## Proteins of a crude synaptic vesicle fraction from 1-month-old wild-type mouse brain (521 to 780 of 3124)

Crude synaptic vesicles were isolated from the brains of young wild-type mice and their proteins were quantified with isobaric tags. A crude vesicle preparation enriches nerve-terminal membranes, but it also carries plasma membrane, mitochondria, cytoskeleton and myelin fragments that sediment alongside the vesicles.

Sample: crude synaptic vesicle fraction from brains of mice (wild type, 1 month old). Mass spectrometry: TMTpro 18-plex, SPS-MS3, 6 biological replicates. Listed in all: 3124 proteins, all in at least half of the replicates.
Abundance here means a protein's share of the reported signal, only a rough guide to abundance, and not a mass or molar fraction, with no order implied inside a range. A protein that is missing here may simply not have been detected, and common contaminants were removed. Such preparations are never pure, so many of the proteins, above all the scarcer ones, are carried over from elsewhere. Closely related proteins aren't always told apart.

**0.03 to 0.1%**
Abcd3 – ATP-binding cassette sub-family D member 3	annotated in: peroxisome
Abhd12 – Lysophosphatidylserine lipase ABHD12	annotated in: endoplasmic reticulum and mitochondrion
Acaa1a – 3-ketoacyl-CoA thiolase A, peroxisomal	annotated in: peroxisome
Acad9 – Complex I assembly factor ACAD9, mitochondrial	annotated in: mitochondrion
Acadl – Long-chain specific acyl-CoA dehydrogenase, mitochondrial	annotated in: mitochondrion
Aco1 – Cytoplasmic aconitate hydratase	annotated in: cytoplasm and cytosol
Actn4 – Alpha-actinin-4	annotated in: nucleus and cytoplasm
Adcy5 – Adenylate cyclase type 5	annotated in: cell membrane and cell projection
Add2 – Beta-adducin	annotated in: cytoplasm and cytoskeleton
Adss2 – Adenylosuccinate synthetase isozyme 2	annotated in: cytoplasm and mitochondrion
Agk – Acylglycerol kinase, mitochondrial	annotated in: mitochondrion
Ak3 – GTP:AMP phosphotransferase AK3, mitochondrial	annotated in: mitochondrion
Aldh6a1 – Methylmalonate-semialdehyde/malonate-semialdehyde dehydrogenase [acylating], mitochondrial	annotated in: mitochondrion
Alg2 – Alpha-1,3/1,6-mannosyltransferase ALG2	annotated in: endoplasmic reticulum
Ank1 – Ankyrin-1	annotated in: cytoplasm and cytoskeleton
Apmap – Adipocyte plasma membrane-associated protein	annotated in: membrane
Aqp4 – Aquaporin-4	annotated in: cell membrane and basolateral cell membrane
Arhgap1 – Rho GTPase-activating protein 1	annotated in: cytoplasm
Arhgef7 – Rho guanine nucleotide exchange factor 7	annotated in: cell junction and focal adhesion
Arl8a – ADP-ribosylation factor-like protein 8A	annotated in: late endosome membrane and lysosome
Arpc1a – Actin-related protein 2/3 complex subunit 1A	annotated in: cytoplasm and cytoskeleton
Ass1 – Argininosuccinate synthase	annotated in: cytoplasm and cytosol
Atp1b3 – Sodium/potassium-transporting ATPase subunit beta-3	annotated in: apical cell membrane and basolateral cell membrane
Atp2b4 – Plasma membrane calcium-transporting ATPase 4	annotated in: membrane and cell projection
Atp5me – ATP synthase F(0) complex subunit e, mitochondrial	annotated in: mitochondrion
Atp5mg – ATP synthase F(0) complex subunit g, mitochondrial	annotated in: mitochondrion
Auh – Methylglutaconyl-CoA hydratase, mitochondrial	annotated in: mitochondrion
C1qbp – Complement component 1 Q subcomponent-binding protein, mitochondrial	annotated in: mitochondrion and nucleus
Cab39 – Calcium-binding protein 39	annotated in: cytoplasm
Cacna1e – Voltage-dependent R-type calcium channel subunit alpha-1E	annotated in: membrane
Cadm1 – Cell adhesion molecule 1	annotated in: cell membrane and synaptic cell membrane
Cadm2 – Cell adhesion molecule 2	annotated in: cell membrane and synapse
Cadps2 – Calcium-dependent secretion activator 2	annotated in: cytoplasmic vesicle membrane and synapse
Cap2 – Adenylyl cyclase-associated protein 2	annotated in: cell membrane
Capzb – F-actin-capping protein subunit beta	annotated in: cytoplasm and cytoskeleton
Cd200 – OX-2 membrane glycoprotein	annotated in: cell membrane
Cdc37 – Hsp90 co-chaperone Cdc37	annotated in: cytoplasm
Cds2 – Phosphatidate cytidylyltransferase 2	annotated in: endoplasmic reticulum
Cfl2 – Cofilin-2	annotated in: nucleus and cytoplasm
Ckap4 – Cytoskeleton-associated protein 4	annotated in: endoplasmic reticulum and cell membrane
Clip2 – CAP-Gly domain-containing linker protein 2	annotated in: cytoplasm and cytoskeleton
Clu – Clusterin	annotated in: secreted and nucleus
Cnksr2 – Connector enhancer of kinase suppressor of ras 2	annotated in: cytoplasm and membrane
Cntnap2 – Contactin-associated protein-like 2	annotated in: membrane and cell projection
Coasy – Bifunctional coenzyme A synthase	annotated in: cytoplasm and mitochondrion
Coro1a – Coronin-1A	annotated in: cytoplasm and cytoskeleton
Coro1c – Coronin-1C	annotated in: cell membrane and cell projection
Crat – Carnitine O-acetyltransferase	annotated in: endoplasmic reticulum and peroxisome
Cryz – Quinone oxidoreductase	annotated in: cytoplasm
Cse1l – Exportin-2	annotated in: cytoplasm and nucleus
Ctbp1 – C-terminal-binding protein 1	annotated in: cytoplasm and nucleus
Ctnnd1 – Catenin delta-1	annotated in: cell junction and adherens junction
Cttn – Src substrate cortactin	annotated in: cytoplasm and cytoskeleton
Cul3 – Cullin-3	annotated in: nucleus and Golgi
Cyb5r3 – NADH-cytochrome b5 reductase 3	annotated in: endoplasmic reticulum and mitochondrion
Dbnl – Drebrin-like protein	annotated in: cytoplasm and cytoskeleton
Ddx1 – ATP-dependent RNA helicase DDX1	annotated in: nucleus and cytoplasm
Diras1 – GTP-binding protein Di-Ras1	annotated in: cell membrane
Diras2 – GTP-binding protein Di-Ras2	annotated in: cell membrane
Dlg3 – Disks large homolog 3
Dlgap4 – Disks large-associated protein 4	annotated in: membrane
Echs1 – Enoyl-CoA hydratase, mitochondrial	annotated in: mitochondrion
Eef1b – Elongation factor 1-beta
Efhd2 – EF-hand domain-containing protein D2	annotated in: membrane raft
Efr3b – Protein EFR3 homolog B	annotated in: cell membrane and cytoplasm
Elmo2 – Engulfment and cell motility protein 2	annotated in: cytoplasm and cytosol
Endod1 – Endonuclease domain-containing 1 protein	annotated in: secreted
Eps15l1 – Epidermal growth factor receptor substrate 15-like 1	annotated in: cell membrane and nucleus
Erc1 – ELKS/Rab6-interacting/CAST family member 1	annotated in: cytoplasm and cytoskeleton
Erlin2 – Erlin-2	annotated in: endoplasmic reticulum
Ermn – Ermin	annotated in: cytoplasm and cytoskeleton
Esd – S-formylglutathione hydrolase	annotated in: cytoplasm and cytoplasmic vesicle
Exoc7 – Exocyst complex component 7	annotated in: cytoplasm and cytosol
Faah – Fatty-acid amide hydrolase 1	annotated in: endoplasmic reticulum and Golgi
Fabp3 – Fatty acid-binding protein, heart	annotated in: cytoplasm
Fabp5 – Fatty acid-binding protein 5	annotated in: cytoplasm and nucleus
Farp1 – FERM, ARHGEF and pleckstrin domain-containing protein 1	annotated in: cell membrane and synapse
Fdps – Farnesyl pyrophosphate synthase	annotated in: cytoplasm
Fermt2 – Fermitin family homolog 2	annotated in: cytoplasm and cell cortex
Fis1 – Mitochondrial fission 1 protein	annotated in: mitochondrion and peroxisome
Fkbp4 – Peptidyl-prolyl cis-trans isomerase FKBP4	annotated in: cytoplasm and cytosol
Gad1 – Glutamate decarboxylase 1
Gars1 – Glycine--tRNA ligase	annotated in: cytoplasm and mitochondrion
Gdap1 – Ganglioside-induced differentiation-associated protein 1	annotated in: mitochondrion and cytoplasm
Ggt7 – Glutathione hydrolase 7	annotated in: membrane
Git1 – ARF GTPase-activating protein GIT1	annotated in: cytoplasm and presynapse
Gja1 – Gap junction alpha-1 protein	annotated in: cell membrane and cell junction
Glo1 – Lactoylglutathione lyase
Glod4 – Glyoxalase domain-containing protein 4	annotated in: mitochondrion
Gna13 – Guanine nucleotide-binding protein subunit alpha-13	annotated in: membrane and melanosome
Gnal – Guanine nucleotide-binding protein G(olf) subunit alpha	annotated in: cell membrane
Gnaq – Guanine nucleotide-binding protein G(q) subunit alpha	annotated in: cell membrane and Golgi
Gprin1 – G protein-regulated inducer of neurite outgrowth 1	annotated in: cell membrane and cell projection
Grid2 – Glutamate receptor ionotropic, delta-2	annotated in: postsynaptic cell membrane
Grin2a – Glutamate receptor ionotropic, NMDA 2A	annotated in: cell projection and dendritic spine
Gucy1b1 – Guanylate cyclase soluble subunit beta-1	annotated in: cytoplasm
Hacd3 – Very-long-chain (3R)-3-hydroxyacyl-CoA dehydratase 3	annotated in: endoplasmic reticulum
Hars1 – Histidine--tRNA ligase, cytoplasmic	annotated in: cytoplasm
Hdlbp – Vigilin	annotated in: cytoplasm and nucleus
Hepacam – Hepatic and glial cell adhesion molecule	annotated in: cytoplasm and cell membrane
Hexb – Beta-hexosaminidase subunit beta	annotated in: lysosome and cytoplasmic vesicle
Hsd17b10 – 3-hydroxyacyl-CoA dehydrogenase type-2	annotated in: mitochondrion
Hsd17b12 – Very-long-chain 3-oxoacyl-CoA reductase	annotated in: endoplasmic reticulum
Inpp1 – Inositol polyphosphate 1-phosphatase
Inpp5a – Inositol polyphosphate-5-phosphatase A	annotated in: cell membrane and cell projection
Ipo7 – Importin-7	annotated in: cytoplasm and nucleus
Iqsec2 – IQ motif and SEC7 domain-containing protein 2	annotated in: cytoplasm
Itgav – Integrin alpha-V	annotated in: cell membrane and cell junction
Itsn1 – Intersectin-1	annotated in: endomembrane system and synapse
Ivd – Isovaleryl-CoA dehydrogenase, mitochondrial	annotated in: mitochondrion
Kcna2 – Potassium voltage-gated channel subfamily A member 2	annotated in: cell membrane and membrane
Kif21a – Kinesin-like protein KIF21A	annotated in: cytoplasm and cytoskeleton
Kif2a – Kinesin-like protein KIF2A	annotated in: cytoplasm and cytoskeleton
Kif5b – Kinesin-1 heavy chain	annotated in: cytoplasm and cytoskeleton
Lap3 – Cytosol aminopeptidase	annotated in: cytoplasm
Lasp1 – LIM and SH3 domain protein 1	annotated in: cytoplasm and cell cortex
Lgi1 – Leucine-rich glioma-inactivated protein 1	annotated in: secreted and synapse
Lingo1 – Leucine-rich repeat and immunoglobulin-like domain-containing nogo receptor-interacting protein 1	annotated in: cell membrane
Lonp1 – Lon protease homolog, mitochondrial	annotated in: mitochondrion
Lrrc57 – Leucine-rich repeat-containing protein 57	annotated in: membrane
Madd – MAP kinase-activating death domain protein	annotated in: cell membrane and cytoplasm
Maob – Amine oxidase [flavin-containing] B	annotated in: mitochondrion
Marcksl1 – MARCKS-related protein	annotated in: cytoplasm and cytoskeleton
Mfn2 – Mitofusin-2	annotated in: mitochondrion
Mog – Myelin-oligodendrocyte glycoprotein	annotated in: membrane
Mtch1 – Mitochondrial carrier homolog 1	annotated in: mitochondrion
Mtch2 – Mitochondrial carrier homolog 2	annotated in: mitochondrion
Mtdh – Protein LYRIC	annotated in: endoplasmic reticulum and nucleus
Mthfd1 – C-1-tetrahydrofolate synthase, cytoplasmic	annotated in: cytoplasm
Mtnd4 – NADH-ubiquinone oxidoreductase chain 4	annotated in: mitochondrion
Mtx2 – Metaxin-2	annotated in: mitochondrion
Myh14 – Myosin-14
Myo1d – Unconventional myosin-Id	annotated in: cytoplasm and perikaryon
Nap1l1 – Nucleosome assembly protein 1-like 1	annotated in: nucleus and cytoplasm
Nap1l4 – Nucleosome assembly protein 1-like 4	annotated in: nucleus and cytoplasm
Nbea – Neurobeachin	annotated in: membrane and endomembrane system
Nceh1 – Neutral cholesterol ester hydrolase 1	annotated in: cell membrane and microsome
Ndufb10 – NADH dehydrogenase [ubiquinone] 1 beta subcomplex subunit 10	annotated in: mitochondrion
Ndufb9 – NADH dehydrogenase [ubiquinone] 1 beta subcomplex subunit 9	annotated in: mitochondrion
Ndufs4 – NADH dehydrogenase [ubiquinone] iron-sulfur protein 4, mitochondrial	annotated in: mitochondrion
Ndufs7 – NADH dehydrogenase [ubiquinone] iron-sulfur protein 7, mitochondrial	annotated in: mitochondrion
Nefl – Neurofilament light polypeptide	annotated in: cell projection and axon
Nipsnap3b – Protein NipSnap homolog 3B	annotated in: cytoplasm and cytosol
Npm1 – Nucleophosmin	annotated in: nucleus and nucleolus
Nt5dc3 – 5'-nucleotidase domain-containing protein 3
Nudc – Nuclear migration protein nudC	annotated in: cytoplasm and cytoskeleton
Ogt – UDP-N-acetylglucosamine--peptide N-acetylglucosaminyltransferase 110 kDa subunit	annotated in: cytoplasm and nucleus
Omp – Olfactory marker protein	annotated in: cytoplasm
Pabpc1 – Polyadenylate-binding protein 1	annotated in: cytoplasm and stress granule
Pcca – Propionyl-CoA carboxylase alpha chain, mitochondrial	annotated in: mitochondrion
Pccb – Propionyl-CoA carboxylase beta chain, mitochondrial	annotated in: mitochondrion
Pcmt1 – Protein-L-isoaspartate(D-aspartate) O-methyltransferase	annotated in: cytoplasm and cytosol
Pdcd6ip – Programmed cell death 6-interacting protein	annotated in: cytoplasm and cytosol
Pde10a – cAMP and cAMP-inhibited cGMP 3',5'-cyclic phosphodiesterase 10A	annotated in: cytoplasm and cytosol
Pgm2l1 – Glucose 1,6-bisphosphate synthase	annotated in: cytoplasm and cytosol
Phgdh – D-3-phosphoglycerate dehydrogenase
Plxnb2 – Plexin-B2	annotated in: cell membrane
Ppp1r7 – Protein phosphatase 1 regulatory subunit 7	annotated in: nucleus
Prep – Prolyl endopeptidase	annotated in: cytoplasm
Prkce – Protein kinase C epsilon type	annotated in: cytoplasm and cytoskeleton
Prune1 – Exopolyphosphatase PRUNE1	annotated in: cytoplasm and nucleus
Psap – Prosaposin	annotated in: secreted and lysosome
Psma3 – Proteasome subunit alpha type-3	annotated in: cytoplasm and nucleus
Psmc4 – 26S proteasome regulatory subunit 6B	annotated in: cytoplasm and nucleus
Psmd1 – 26S proteasome non-ATPase regulatory subunit 1
Psmd11 – 26S proteasome non-ATPase regulatory subunit 11
Psmd3 – 26S proteasome non-ATPase regulatory subunit 3
Ptpn11 – Tyrosine-protein phosphatase non-receptor type 11	annotated in: cytoplasm
Ptpra – Receptor-type tyrosine-protein phosphatase alpha	annotated in: cell membrane and cell junction
Ptprs – Receptor-type tyrosine-protein phosphatase S	annotated in: cell membrane and cell projection
Pvalb – Parvalbumin alpha
Qdpr – Dihydropteridine reductase
Rab1b – Ras-related protein Rab-1B	annotated in: cytoplasm and membrane
Rab3b – Ras-related protein Rab-3B	annotated in: cell membrane and Golgi
Rab5a – Ras-related protein Rab-5A	annotated in: cell membrane and early endosome membrane
Rap2a – Ras-related protein Rap-2a	annotated in: midbody and cell projection
Rdx – Radixin	annotated in: cell membrane and cytoplasm
Relch – RAB11-binding protein RELCH	annotated in: recycling endosome and Golgi
Rock2 – Rho-associated protein kinase 2	annotated in: cytoplasm and cell membrane
Rpl13a – Large ribosomal subunit protein uL13	annotated in: cytoplasm
Rpl3 – Large ribosomal subunit protein uL3	annotated in: nucleus and nucleolus
Rpl7 – Large ribosomal subunit protein uL30	annotated in: cytoplasm
Rpn1 – Dolichyl-diphosphooligosaccharide--protein glycosyltransferase subunit 1	annotated in: endoplasmic reticulum
Rps17 – Small ribosomal subunit protein eS17	annotated in: cytoplasm and nucleus
Rps3a – Small ribosomal subunit protein eS1	annotated in: cytoplasm and nucleus
RTRAF – RNA transcription, translation and transport factor protein	annotated in: nucleus and cytoplasm
Rufy3 – Protein RUFY3	annotated in: cytoplasm and endomembrane system
Sacm1l – Phosphatidylinositol-3-phosphatase SAC1	annotated in: endoplasmic reticulum and Golgi
Samm50 – Sorting and assembly machinery component 50 homolog	annotated in: mitochondrion and cytoplasm
Sars1 – Serine--tRNA ligase, cytoplasmic	annotated in: cytoplasm and nucleus
Sbf1 – Myotubularin-related protein 5	annotated in: cytoplasm and perinuclear region
Septin2 – Septin-2	annotated in: cytoplasm and cytoskeleton
Septin6 – Septin-6	annotated in: cytoplasm and cytoskeleton
Sfxn1 – Sideroflexin-1	annotated in: mitochondrion
Sh3glb2 – Endophilin-B2	annotated in: cytoplasm
Slc17a6 – Vesicular glutamate transporter 2	annotated in: cytoplasmic vesicle and secretory vesicle
Slc25a22 – Mitochondrial glutamate carrier 1	annotated in: mitochondrion
Slc25a25 – Mitochondrial adenyl nucleotide antiporter SLC25A25	annotated in: mitochondrion
Slc2a3 – Solute carrier family 2, facilitated glucose transporter member 3	annotated in: cell membrane and perikaryon
Slc6a1 – Sodium- and chloride-dependent GABA transporter 1	annotated in: cell membrane and presynapse
Snap47 – Synaptosomal-associated protein 47	annotated in: endomembrane system and cytoplasm
Snd1 – Staphylococcal nuclease domain-containing protein 1	annotated in: cytoplasm and nucleus
Src – Proto-oncogene tyrosine-protein kinase Src	annotated in: cell membrane and mitochondrion
Stam – Signal transducing adapter molecule 1	annotated in: cytoplasm and early endosome membrane
Stmn1 – Stathmin	annotated in: cytoplasm and cytoskeleton
Strap – Serine-threonine kinase receptor-associated protein	annotated in: cytoplasm and nucleus
Stx12 – Syntaxin-12	annotated in: endosome membrane and Golgi
Taldo1 – Transaldolase	annotated in: nucleus and cytoplasm
Tfrc – Transferrin receptor protein 1	annotated in: cell membrane and melanosome
Timm44 – Mitochondrial import inner membrane translocase subunit TIM44	annotated in: mitochondrion
Tjp2 – Tight junction protein 2	annotated in: cell junction and adherens junction
Tln1 – Talin-1	annotated in: cell projection and ruffle membrane
Tmed10 – Transmembrane emp24 domain-containing protein 10	annotated in: endoplasmic reticulum and Golgi
Tmem30a – Cell cycle control protein 50A	annotated in: membrane and cell membrane
Tmem65 – Transmembrane protein 65	annotated in: cell membrane and mitochondrion
Tmx3 – Protein disulfide-isomerase TMX3	annotated in: endoplasmic reticulum
Tpd52 – Tumor protein D52
Tppp3 – Tubulin polymerization-promoting protein family member 3	annotated in: cytoplasm and cytoskeleton
Ttyh1 – Protein tweety homolog 1	annotated in: cell membrane
Ugp2 – UTP--glucose-1-phosphate uridylyltransferase	annotated in: cytoplasm
Usp9x – Ubiquitin carboxyl-terminal hydrolase 9X	annotated in: cytoplasm and cytosol
Vapb – Vesicle-associated membrane protein-associated protein B	annotated in: endoplasmic reticulum
Xpo1 – Exportin-1	annotated in: cytoplasm and nucleus
Ywhaq – 14-3-3 protein theta	annotated in: cytoplasm

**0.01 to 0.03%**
Akr1a1 – Aldo-keto reductase family 1 member A1	annotated in: cytoplasm and cytosol
Ap1m1 – AP-1 complex subunit mu-1	annotated in: Golgi and cytoplasmic vesicle
Apoo – MICOS complex subunit Mic26	annotated in: mitochondrion and endoplasmic reticulum
Blmh – Bleomycin hydrolase	annotated in: cytoplasm and cytoplasmic granule
Comt – Catechol O-methyltransferase	annotated in: cytoplasm and cell membrane
Cox6b1 – Cytochrome c oxidase subunit 6B1	annotated in: mitochondrion
Cox7a2 – Cytochrome c oxidase subunit 7A2, mitochondrial	annotated in: mitochondrion
Csnk2a2 – Casein kinase II subunit alpha'	annotated in: nucleus and cytoplasm
Ctnnd2 – Catenin delta-2	annotated in: nucleus and cell junction
Dbt – Lipoamide acyltransferase component of branched-chain alpha-keto acid dehydrogenase complex, mitochondrial	annotated in: mitochondrion
Dync1li2 – Cytoplasmic dynein 1 light intermediate chain 2	annotated in: cytoplasm and cytoskeleton
Exoc5 – Exocyst complex component 5	annotated in: cytoplasm and midbody
Gpx4 – Phospholipid hydroperoxide glutathione peroxidase GPX4	annotated in: mitochondrion and cytoplasm
Hapln1 – Hyaluronan and proteoglycan link protein 1	annotated in: secreted and extracellular space
Hycc2 – Hyccin 2	annotated in: cytoplasm and cytosol
Icam5 – Intercellular adhesion molecule 5	annotated in: membrane
Kif1a – Kinesin-like protein KIF1A	annotated in: cytoplasm and cytoskeleton
Lamtor3 – Ragulator complex protein LAMTOR3	annotated in: late endosome membrane
Mtnd1 – NADH-ubiquinone oxidoreductase chain 1	annotated in: mitochondrion
Omg – Oligodendrocyte-myelin glycoprotein	annotated in: cell membrane
Plxna1 – Plexin-A1	annotated in: cell membrane
Pon2 – Serum paraoxonase/arylesterase 2	annotated in: membrane
Ppa2 – Inorganic pyrophosphatase 2, mitochondrial	annotated in: mitochondrion
Psma2 – Proteasome subunit alpha type-2	annotated in: cytoplasm and nucleus
Psmd12 – 26S proteasome non-ATPase regulatory subunit 12
Ptges2 – Prostaglandin E synthase 2	annotated in: Golgi and nucleus
Ptprn2 – Receptor-type tyrosine-protein phosphatase N2	annotated in: cytoplasmic vesicle and secretory vesicle membrane
Rpl17 – Large ribosomal subunit protein uL22	annotated in: cytoplasm
S100a1 – Protein S100-A1	annotated in: cytoplasm and sarcoplasmic reticulum
Scamp1 – Secretory carrier-associated membrane protein 1	annotated in: Golgi and recycling endosome membrane
Sccpdh – Saccharopine dehydrogenase-like oxidoreductase
Stxbp5l – Syntaxin-binding protein 5-like	annotated in: cytoplasm and cell membrane
Syt12 – Synaptotagmin-12	annotated in: cytoplasmic vesicle and secretory vesicle
Tanc2 – Protein TANC2	annotated in: cell projection and dendritic spine
Tom1l2 – TOM1-like protein 2
Vat1 – Synaptic vesicle membrane protein VAT-1 homolog	annotated in: cytoplasm and mitochondrion